## ENO3, Beta-enolase, Sus scrofa

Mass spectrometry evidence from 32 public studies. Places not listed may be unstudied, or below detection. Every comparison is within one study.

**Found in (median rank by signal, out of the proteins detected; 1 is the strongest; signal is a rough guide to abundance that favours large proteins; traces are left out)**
* fermented sausage (Sus scrofa with Lactococcus lactis): #8 of 1900 (1 study)
* left atrium: #14 of 5200 (1 study)
* right atrium: #14 of 5200 (1 study)
* right ventricle: #16 of 5000 (1 study)
* skeletal muscle: #7 of 780 (1 study)
* left ventricle: #18 of 5000 (1 study)
* vocal fold: #13 of 1600 (1 study)
* triceps brachii muscle: #11 of 950 (1 study)
* skeletal muscle: #16 of 1800 (4 studies, 13 to 24)
* biceps femoris muscle: #13 of 910 (1 study)
* heart left ventricle: #26 of 2400 (2 studies, 12 to 39)
* skeletal muscle (thigh): #23 of 1700 (1 study)
* skeletal muscle (upper arm): #26 of 1600 (1 study)
* heart: #26 of 1400 (1 study)
* breast: #39 of 2200 (1 study)
* heart: #59 of 1700 (3 studies, 42 to 120)
* longissimus dorsi muscle: #120 of 5100 (1 study)
* cerebral cortex: #130 of 4600 (1 study)
* artery: #120 of 2100 (1 study)
* retina: #36 of 170 (1 study)
* peripheral blood mononuclear cells: #190 of 2800 (1 study)
* caudate nucleus: #430 of 5100 (1 study)
* cerebrospinal fluid: #180 of 740 (1 study)
* lung: #460 of 4200 (2 studies, 210 to 720)
* small intestine submucosa: #260 of 1300 (1 study)
* blood plasma: #260 of 1000 (1 study)
* distal colon: #600 of 3200 (1 study)
* lung lower lobe: #680 of 3200 (1 study)
* duodenum: #760 of 3500 (1 study)
* cecum: #810 of 3500 (1 study)
* lung upper lobe: #740 of 2900 (1 study)
* jejunum: #810 of 3500 (1 study)
* sperm: #580 of 1300 (1 study)
* muscle satellite cells: #950 of 2700 (1 study)
* granulosa cells: #1200 of 4300 (1 study)
* stomach pylorus: #1100 of 3000 (1 study)
* stomach fundus: #1000 of 2400 (1 study)
* ileum: #1200 of 3300 (1 study)
* lung: #1600 of 4600 (1 study)
* pancreas: #1900 of 6000 (1 study)
* proximal colon: #1500 of 3500 (1 study)
* anterior pituitary cells: #4200 of 6400 (1 study)

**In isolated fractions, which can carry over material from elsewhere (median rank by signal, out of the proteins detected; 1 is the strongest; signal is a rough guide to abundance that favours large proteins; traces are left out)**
* meat exudate, peptides below 10 kDa: #21 of 99 (1 study)
* kidney, cytosol: #84 of 1600 (1 study)
* artery, decellularized extracellular matrix: #120 of 2400 (1 study)
* wastewater, soluble fraction (Homo sapiens with Sus scrofa with Gallus gallus with Bos taurus with Rattus norvegicus with Mus musculus): #100 of 620 (1 study)
* liver, cytosol: #150 of 1300 (1 study)
* liver, microsomes: #190 of 1000 (2 studies, 26 to 350)
* seminal plasma, extracellular vesicles: #270 of 1700 (1 study)

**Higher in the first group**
* 6 months vs 0 months old, large-body Lijiang pigs — longissimus dorsi muscle of large-body Lijiang pigs — 26-fold (n=3)
* 6 months vs 0 months old, small-body Lijiang pigs — longissimus dorsi muscle of small-body Lijiang pigs — 13-fold (n=3)
* storage at -2 C for 25 days vs fresh — exudate from pork longissimus lumborum muscle, peptides below 10 kDa — 44-fold (n=3)
* storage at 4 C for 15 days vs fresh — exudate from pork longissimus lumborum muscle, peptides below 10 kDa — 20-fold (n=3)

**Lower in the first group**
* differentiated vs proliferating, DMD — satellite cells isolated from skeletal muscle of 3-day-old pigs and expanded in culture — 3.6-fold (n=4)
* DMD exon 52 deletion vs wild type, younger than 1 week — skeletal muscle of domestic pigs — 3.9-fold (n=4)
* DMD exon 52 deletion vs wild type, 4 months old — skeletal muscle of domestic pigs — 1.7-fold (n=4)
* DMD exon 52 deletion vs wild type, older than 6 months — skeletal muscle of domestic pigs — 2.3-fold (n=2)
* Duchenne muscular dystrophy model (DMD exon 52 deletion) vs wild type — skeletal muscle (tibialis cranialis) of 3.5-month-old pigs — 2.3-fold (n=3)